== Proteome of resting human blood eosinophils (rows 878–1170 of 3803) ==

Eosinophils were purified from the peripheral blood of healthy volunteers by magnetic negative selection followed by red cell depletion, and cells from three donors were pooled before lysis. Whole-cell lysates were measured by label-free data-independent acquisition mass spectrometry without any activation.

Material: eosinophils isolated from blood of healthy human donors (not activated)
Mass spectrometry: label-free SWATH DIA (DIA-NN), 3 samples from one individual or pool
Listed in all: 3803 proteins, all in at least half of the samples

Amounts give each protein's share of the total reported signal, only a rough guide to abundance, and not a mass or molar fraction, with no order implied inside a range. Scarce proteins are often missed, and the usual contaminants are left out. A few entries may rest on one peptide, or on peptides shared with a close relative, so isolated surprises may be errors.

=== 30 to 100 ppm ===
A1BG – Alpha-1B-glycoprotein [P04217]
ABRACL – Costars family protein ABRACL [Q9P1F3]
ACADVL – Very long-chain specific acyl-CoA dehydrogenase, mitochondrial [P49748]
ACAT2 – Acetyl-CoA acetyltransferase, cytosolic [Q9BWD1]
ACIN1 – Apoptotic chromatin condensation inducer in the nucleus [Q9UKV3]
ACO2 – Aconitate hydratase, mitochondrial [Q99798]
ACP1 – Low molecular weight phosphotyrosine protein phosphatase [P24666]
ACP3 – Prostatic acid phosphatase [P15309]
ACSL4 – Long-chain-fatty-acid--CoA ligase 4 [O60488]
ACTL6A – Actin-like protein 6A [O96019]
ACTR1A – Alpha-centractin [P61163]
ADD3 – Gamma-adducin [Q9UEY8]
ADGRE3 – Adhesion G protein-coupled receptor E3 [Q9BY15]
ADPGK – ADP-dependent glucokinase [Q9BRR6]
AGTRAP – Type-1 angiotensin II receptor-associated protein [Q6RW13]
AHSG – Alpha-2-HS-glycoprotein [P02765]
AIF1 – Allograft inflammatory factor 1 [P55008]
AIP – AH receptor-interacting protein [O00170]
ALDH6A1 – Methylmalonate-semialdehyde/malonate-semialdehyde dehydrogenase [acylating], mitochondrial [Q02252]
ALDH9A1 – 4-trimethylaminobutyraldehyde dehydrogenase [P49189]
AMBP – Protein AMBP [P02760]
AMPD2 – AMP deaminase 2 [Q01433]
AP1B1 – AP-1 complex subunit beta-1 [Q10567]
AP2B1/AP1B1 – AP-2 complex subunit beta [P63010]
APPL1 – DCC-interacting protein 13-alpha [Q9UKG1]
ARF5 – ADP-ribosylation factor 5 [P84085]
ARF6 – ADP-ribosylation factor 6 [P62330]
ARHGAP4 – Rho GTPase-activating protein 4 [P98171]
ARHGAP45 – Rho GTPase-activating protein 45 [Q92619]
ARHGAP9 – Rho GTPase-activating protein 9 [Q9BRR9]
ARHGEF7/ARHGEF6 – Rho guanine nucleotide exchange factor 7 [Q14155]
ARSA – Arylsulfatase A [P15289]
ASAP1 – Arf-GAP with SH3 domain, ANK repeat and PH domain-containing protein 1 [Q9ULH1]
ASRGL1 – Isoaspartyl peptidase/L-asparaginase [Q7L266]
ATG3 – Ubiquitin-like-conjugating enzyme ATG3 [Q9NT62]
ATP5F1D – ATP synthase F(1) complex subunit delta, mitochondrial [P30049]
ATP5MG – ATP synthase F(0) complex subunit g, mitochondrial [O75964]
ATP6V0D1 – V-type proton ATPase subunit d 1 [P61421]
ATP6V1D – V-type proton ATPase subunit D [Q9Y5K8]
ATP6V1G1 – V-type proton ATPase subunit G 1 [O75348]
BSG – Basigin [P35613]
BUB3 – Mitotic checkpoint protein BUB3 [O43684]
C11orf54 – Ester hydrolase C11orf54 [Q9H0W9]
C1QBP – Complement component 1 Q subcomponent-binding protein, mitochondrial [Q07021]
CAB39L/CAB39 – Calcium-binding protein 39-like [Q9H9S4]
CCDC88B – Coiled-coil domain-containing protein 88B [A6NC98]
CCR3 – C-C chemokine receptor type 3 [P51677]
CCS – Copper chaperone for superoxide dismutase [O14618]
CD2AP – CD2-associated protein [Q9Y5K6]
CD44 – CD44 antigen [P16070]
CD55 – Complement decay-accelerating factor [P08174]
CHMP2A – Charged multivesicular body protein 2a [O43633]
CLTB – Clathrin light chain B [P09497]
CLTCL1/CLTC – Clathrin heavy chain 2 [P53675]
CLU – Clusterin [P10909]
COPZ1 – Coatomer subunit zeta-1 [P61923]
COX7A2 – Cytochrome c oxidase subunit 7A2, mitochondrial [P14406]
CRLF3 – Cytokine receptor-like factor 3 [Q8IUI8]
CSNK2B – Casein kinase II subunit beta [P67870]
CTSB – Cathepsin B [P07858]
CYCS – Cytochrome c [P99999]
CZIB – CXXC motif containing zinc binding protein [Q9NWV4]
DARS1 – Aspartate--tRNA ligase, cytoplasmic [P14868]
DAZAP1 – DAZ-associated protein 1 [Q96EP5]
DCK – Deoxycytidine kinase [P27707]
DCXR – L-xylulose reductase [Q7Z4W1]
DDB1 – DNA damage-binding protein 1 [Q16531]
DDX1 – ATP-dependent RNA helicase DDX1 [Q92499]
DENR – Density-regulated protein [O43583]
DHRS1 – Dehydrogenase/reductase SDR family member 1 [Q96LJ7]
DHRS4 – Dehydrogenase/reductase SDR family member 4 [Q9BTZ2]
DHX15 – ATP-dependent RNA helicase DHX15 [O43143]
DLD – Dihydrolipoyl dehydrogenase, mitochondrial [P09622]
DLST – Dihydrolipoyllysine-residue succinyltransferase component of 2-oxoglutarate dehydrogenase complex, mitochondrial [P36957]
DNAJA2 – DnaJ homolog subfamily A member 2 [O60884]
DNAJC5 – DnaJ homolog subfamily C member 5 [Q9H3Z4]
DNAJC8 – DnaJ homolog subfamily C member 8 [O75937]
DNAJC9 – DnaJ homolog subfamily C member 9 [Q8WXX5]
DOCK8 – Dedicator of cytokinesis protein 8 [Q8NF50]
DOK3 – Docking protein 3 [Q7L591]
DR1 – Protein Dr1 [Q01658]
DYNLL2 – Dynein light chain 2, cytoplasmic [Q96FJ2]
ECHDC1 – Ethylmalonyl-CoA decarboxylase [Q9NTX5]
EDF1 – Endothelial differentiation-related factor 1 [O60869]
EML2 – Echinoderm microtubule-associated protein-like 2 [O95834]
FAH – Fumarylacetoacetase [P16930]
FAM107B – Protein FAM107B [Q9H098]
FBL – rRNA 2'-O-methyltransferase fibrillarin [P22087]
FES – Tyrosine-protein kinase Fes/Fps [P07332]
FGD3 – FYVE, RhoGEF and PH domain-containing protein 3 [Q5JSP0]
FHL3 – Four and a half LIM domains protein 3 [Q13643]
FKBP3 – Peptidyl-prolyl cis-trans isomerase FKBP3 [Q00688]
FKBP5 – Peptidyl-prolyl cis-trans isomerase FKBP5 [Q13451]
FLOT2 – Flotillin-2 [Q14254]
FNBP1 – Formin-binding protein 1 [Q96RU3]
FRG2 – Protein FRG2 [Q64ET8]
GC – Vitamin D-binding protein [P02774]
GCHFR – GTP cyclohydrolase 1 feedback regulatory protein [P30047]
GFUS – GDP-L-fucose synthase [Q13630]
GGCT – Gamma-glutamylcyclotransferase [O75223]
GM2A – Ganglioside GM2 activator [P17900]
GNAS – Guanine nucleotide-binding protein G(s) subunit alpha isoforms short [P63092]
GNS – N-acetylglucosamine-6-sulfatase [P15586]
GOT2 – Aspartate aminotransferase, mitochondrial [P00505]
GRHPR – Glyoxylate reductase/hydroxypyruvate reductase [Q9UBQ7]
GSTK1 – Glutathione S-transferase kappa 1 [Q9Y2Q3]
HADH – Hydroxyacyl-coenzyme A dehydrogenase, mitochondrial [Q16836]
HADHA – Trifunctional enzyme subunit alpha, mitochondrial [P40939]
HADHB – Trifunctional enzyme subunit beta, mitochondrial [P55084]
HAGH – Hydroxyacylglutathione hydrolase, mitochondrial [Q16775]
HEBP2 – Heme-binding protein 2 [Q9Y5Z4]
HK1 – Hexokinase-1 [P19367]
HMGA1 – High mobility group protein HMG-I/HMG-Y [P17096]
HMGB3 – High mobility group protein B3 [O15347]
HMGCS1 – Hydroxymethylglutaryl-CoA synthase, cytoplasmic [Q01581]
HNRNPDL – Heterogeneous nuclear ribonucleoprotein D-like [O14979]
HRG – Histidine-rich glycoprotein [P04196]
HSD17B12 – Very-long-chain 3-oxoacyl-CoA reductase [Q53GQ0]
HSP90AA4P – Putative heat shock protein HSP 90-alpha A4 [Q58FG1]
IGHM – Immunoglobulin heavy constant mu [P01871]
IGKV2D-30 – Immunoglobulin kappa variable 2D-30 [A0A075B6S6]
IGKV3D-20/IGKV3-20 – Immunoglobulin kappa variable 3D-20 [A0A0C4DH25]
IL18 – Interleukin-18 [Q14116]
INPP5J – Phosphatidylinositol 4,5-bisphosphate 5-phosphatase A [Q15735]
IRAG2 – Inositol 1,4,5-triphosphate receptor associated 2 [Q12912]
IST1 – IST1 homolog [P53990]
KNG1 – Kininogen-1 [P01042]
LGALS3 – Galectin-3 [P17931]
LIMD2 – LIM domain-containing protein 2 [Q9BT23]
LSM7 – U6 snRNA-associated Sm-like protein LSm7 [Q9UK45]
LST1 – Leukocyte-specific transcript 1 protein [O00453]
MATR3 – Matrin-3 [P43243]
MBNL1 – Muscleblind-like protein 1 [Q9NR56]
MCU – Calcium uniporter protein, mitochondrial [Q8NE86]
MICAL1 – [F-actin]-monooxygenase MICAL1 [Q8TDZ2]
MMP25 – Matrix metalloproteinase-25 [Q9NPA2]
MOB3A – MOB kinase activator 3A [Q96BX8]
MPST – 3-mercaptopyruvate sulfurtransferase [P25325]
MTAP – S-methyl-5'-thioadenosine phosphorylase [Q13126]
MVP – Major vault protein [Q14764]
NANS – N-acetylneuraminate-9-phosphate synthase [Q9NR45]
NARS1 – Asparagine--tRNA ligase, cytoplasmic [O43776]
NASP – Nuclear autoantigenic sperm protein [P49321]
NCKAP1L – Nck-associated protein 1-like [P55160]
NHLRC2 – NHL repeat-containing protein 2 [Q8NBF2]
NPTN – Neuroplastin [Q9Y639]
NSF – Vesicle-fusing ATPase [P46459]
NT5C2 – Cytosolic purine 5'-nucleotidase [P49902]
NUDT3 – Diphosphoinositol polyphosphate phosphohydrolase 1 [O95989]
NUDT5 – ADP-sugar pyrophosphatase [Q9UKK9]
NUP50 – Nuclear pore complex protein Nup50 [Q9UKX7]
OLFM4 – Olfactomedin-4 [Q6UX06]
OTUB1 – Ubiquitin thioesterase OTUB1 [Q96FW1]
OXSR1 – Serine/threonine-protein kinase OSR1 [O95747]
PABPN1 – Polyadenylate-binding protein 2 [Q86U42]
PACSIN2 – Protein kinase C and casein kinase substrate in neurons protein 2 [Q9UNF0]
PARVG – Gamma-parvin [Q9HBI0]
PAXX – Protein PAXX [Q9BUH6]
PBDC1 – Protein PBDC1 [Q9BVG4]
PCTP – Phosphatidylcholine transfer protein [Q9UKL6]
PDAP1 – 28 kDa heat- and acid-stable phosphoprotein [Q13442]
PDLIM2 – PDZ and LIM domain protein 2 [Q96JY6]
PHB2 – Prohibitin-2 [Q99623]
PIK3R1 – Phosphatidylinositol 3-kinase regulatory subunit alpha [P27986]
PIN1 – Peptidyl-prolyl cis-trans isomerase NIMA-interacting 1 [Q13526]
PLEC – Plectin [Q15149]
PLEKHO2 – Pleckstrin homology domain-containing family O member 2 [Q8TD55]
PLPBP – Pyridoxal phosphate homeostasis protein [O94903]
PMVK – Phosphomevalonate kinase [Q15126]
PPA1 – Inorganic pyrophosphatase [Q15181]
PPA2 – Inorganic pyrophosphatase 2, mitochondrial [Q9H2U2]
PPCS – Phosphopantothenate--cysteine ligase [Q9HAB8]
PPIH – Peptidyl-prolyl cis-trans isomerase H [O43447]
PPIL3 – Peptidyl-prolyl cis-trans isomerase-like 3 [Q9H2H8]
PPP2CA – Serine/threonine-protein phosphatase 2A catalytic subunit alpha isoform [P67775]
PRKAR1A – cAMP-dependent protein kinase type I-alpha regulatory subunit [P10644]
PRKCQ/PRKCD – Protein kinase C theta type [Q04759]
PRSS33 – Serine protease 33 [Q8NF86]
PSMB10 – Proteasome subunit beta type-10 [P40306]
PSMB3 – Proteasome subunit beta type-3 [P49720]
PSMC1 – 26S proteasome regulatory subunit 4 [P62191]
PSMC3 – 26S proteasome regulatory subunit 6A [P17980]
PSMC6 – 26S proteasome regulatory subunit 10B [P62333]
PSMD7 – 26S proteasome non-ATPase regulatory subunit 7 [P51665]
PSMD8 – 26S proteasome non-ATPase regulatory subunit 8 [P48556]
PSMD9 – 26S proteasome non-ATPase regulatory subunit 9 [O00233]
PSME2 – Proteasome activator complex subunit 2 [Q9UL46]
PTBP3 – Polypyrimidine tract-binding protein 3 [O95758]
PTK2 – Focal adhesion kinase 1 [Q05397]
PTPN1 – Tyrosine-protein phosphatase non-receptor type 1 [P18031]
RAB1C/RAB1B – Putative Ras-related protein Rab-1C [Q92928]
RAB35 – Ras-related protein Rab-35 [Q15286]
RAB4B – Ras-related protein Rab-4B [P61018]
RAB8A/RAB8B – Ras-related protein Rab-8A [P61006]
RAC3/RAC1 – Ras-related C3 botulinum toxin substrate 3 [P60763]
RAD23A/RAD23B – UV excision repair protein RAD23 homolog A [P54725]
RAP1A – Ras-related protein Rap-1A [P62834]
RBM14 – RNA-binding protein 14 [Q96PK6]
RDH11 – Retinol dehydrogenase 11 [Q8TC12]
REEP5 – Receptor expression-enhancing protein 5 [Q00765]
RETN – Resistin [Q9HD89]
RGS14 – Regulator of G-protein signaling 14 [O43566]
RO60 – RNA-binding protein RO60 [P10155]
ROCK1 – Rho-associated protein kinase 1 [Q13464]
RPA1 – Replication protein A 70 kDa DNA-binding subunit [P27694]
RPA3 – Replication protein A 14 kDa subunit [P35244]
RPE – Ribulose-phosphate 3-epimerase [Q96AT9]
RPL14 – Large ribosomal subunit protein eL14 [P50914]
RPL18 – Large ribosomal subunit protein eL18 [Q07020]
RPL23A – Large ribosomal subunit protein uL23 [P62750]
RPL24 – Large ribosomal subunit protein eL24 [P83731]
RPL4 – Large ribosomal subunit protein uL4 [P36578]
RPL6 – Large ribosomal subunit protein eL6 [Q02878]
RPL7 – Large ribosomal subunit protein uL30 [P18124]
RPL8 – Large ribosomal subunit protein uL2 [P62917]
RPLP0 – Large ribosomal subunit protein uL10 [P05388]
RPN2 – Dolichyl-diphosphooligosaccharide--protein glycosyltransferase subunit 2 [P04844]
RPS10 – Small ribosomal subunit protein eS10 [P46783]
RPS11 – Small ribosomal subunit protein uS17 [P62280]
RPS15A – Small ribosomal subunit protein uS8 [P62244]
RPS19 – Small ribosomal subunit protein eS19 [P39019]
RPS2 – Small ribosomal subunit protein uS5 [P15880]
RPS26 – Small ribosomal subunit protein eS26 [P62854]
RPS3 – Small ribosomal subunit protein uS3 [P23396]
RUVBL1 – RuvB-like 1 [Q9Y265]
RUVBL2 – RuvB-like 2 [Q9Y230]
SAMHD1 – Deoxynucleoside triphosphate triphosphohydrolase SAMHD1 [Q9Y3Z3]
SAP18 – Histone deacetylase complex subunit SAP18 [O00422]
SARS1 – Serine--tRNA ligase, cytoplasmic [P49591]
SASH3 – SAM and SH3 domain-containing protein 3 [O75995]
SCAMP2 – Secretory carrier-associated membrane protein 2 [O15127]
SCRN1 – Secernin-1 [Q12765]
SDCBP – Syntenin-1 [O00560]
SDHB – Succinate dehydrogenase [ubiquinone] iron-sulfur subunit, mitochondrial [P21912]
SEC31A – Protein transport protein Sec31A [O94979]
SEPTIN2 – Septin-2 [Q15019]
SET – Protein SET [Q01105]
SF3B3 – Splicing factor 3B subunit 3 [Q15393]
SFXN1 – Sideroflexin-1 [Q9H9B4]
SIGLEC8 – Sialic acid-binding Ig-like lectin 8 [Q9NYZ4]
SIRPA – Tyrosine-protein phosphatase non-receptor type substrate 1 [P78324]
SKP1 – S-phase kinase-associated protein 1 [P63208]
SLC25A24 – Mitochondrial adenyl nucleotide antiporter SLC25A24 [Q6NUK1]
SLC44A2 – Choline transporter-like protein 2 [Q8IWA5]
SLK – STE20-like serine/threonine-protein kinase [Q9H2G2]
SMAP2 – Stromal membrane-associated protein 2 [Q8WU79]
SND1 – Staphylococcal nuclease domain-containing protein 1 [Q7KZF4]
SNRNP70 – U1 small nuclear ribonucleoprotein 70 kDa [P08621]
SNX2/SNX1 – Sorting nexin-2 [O60749]
SNX5 – Sorting nexin-5 [Q9Y5X3]
SPTB/SPTBN1 – Spectrin beta chain, erythrocytic [P11277]
SRSF9 – Serine/arginine-rich splicing factor 9 [Q13242]
SSB – Lupus La protein [P05455]
SSBP1 – Single-stranded DNA-binding protein, mitochondrial [Q04837]
STK26 – Serine/threonine-protein kinase 26 [Q9P289]
STT3B – Dolichyl-diphosphooligosaccharide--protein glycosyltransferase subunit STT3B [Q8TCJ2]
SYNE1 – Nesprin-1 [Q8NF91]
SYPL1 – Synaptophysin-like protein 1 [Q16563]
SYTL1 – Synaptotagmin-like protein 1 [Q8IYJ3]
TAF15 – TATA-binding protein-associated factor 2N [Q92804]
TARDBP – TAR DNA-binding protein 43 [Q13148]
TARS1 – Threonine--tRNA ligase 1, cytoplasmic [P26639]
TBC1D23 – TBC1 domain family member 23 [Q9NUY8]
TBCB – Tubulin-folding cofactor B [Q99426]
THRAP3 – Thyroid hormone receptor-associated protein 3 [Q9Y2W1]
TMED5 – Transmembrane emp24 domain-containing protein 5 [Q9Y3A6]
TMEM109 – Voltage-gated monoatomic cation channel TMEM109 [Q9BVC6]
TMEM30A – Cell cycle control protein 50A [Q9NV96]
TMX4 – Thioredoxin-related transmembrane protein 4 [Q9H1E5]
TOLLIP – Toll-interacting protein [Q9H0E2]
TOP1 – DNA topoisomerase 1 [P11387]
TOP2B – DNA topoisomerase 2-beta [Q02880]
TRAPPC3 – Trafficking protein particle complex subunit 3 [O43617]
TRIM21 – E3 ubiquitin-protein ligase TRIM21 [P19474]
TRIM28 – Transcription intermediary factor 1-beta [Q13263]
TSNAX – Translin-associated protein X [Q99598]
TTR – Transthyretin [P02766]
TXNDC12 – Thioredoxin domain-containing protein 12 [O95881]
TXNL1 – Thioredoxin-like protein 1 [O43396]
UBE2M – NEDD8-conjugating enzyme Ubc12 [P61081]
UGGT1 – UDP-glucose:glycoprotein glucosyltransferase 1 [Q9NYU2]
UGGT2/UGGT1 – UDP-glucose:glycoprotein glucosyltransferase 2 [Q9NYU1]
UQCRC2 – Cytochrome b-c1 complex subunit 2, mitochondrial [P22695]
USO1 – General vesicular transport factor p115 [O60763]
USP5 – Ubiquitin carboxyl-terminal hydrolase 5 [P45974]
VPS29 – Vacuolar protein sorting-associated protein 29 [Q9UBQ0]
VRK1 – Serine/threonine-protein kinase VRK1 [Q99986]
VTN – Vitronectin [P04004]
XPNPEP1 – Xaa-Pro aminopeptidase 1 [Q9NQW7]
YARS1 – Tyrosine--tRNA ligase, cytoplasmic [P54577]
ZNF207 – BUB3-interacting and GLEBS motif-containing protein ZNF207 [O43670]
ZNF655 – Zinc finger protein 655 [Q8N720]
ZNF658 – Zinc finger protein 658 [Q5TYW1]